ATP5D (ATP synthase, H+ transporting, mitochondrial F1 complex, delta subunit), Sus scrofa [ENSSSCP00000014280]

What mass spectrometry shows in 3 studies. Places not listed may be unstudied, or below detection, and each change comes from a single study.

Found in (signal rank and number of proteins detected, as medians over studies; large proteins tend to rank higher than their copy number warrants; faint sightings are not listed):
right ventricle — rank 260 of 5000 (1 study)
left ventricle — rank 330 of 5000 (1 study)
left atrium — rank 390 of 5200 (1 study)
right atrium — rank 420 of 5200 (1 study)
peripheral blood mononuclear cells — rank 800 of 2800 (1 study)
granulosa cells — rank 1600 of 4300 (1 study)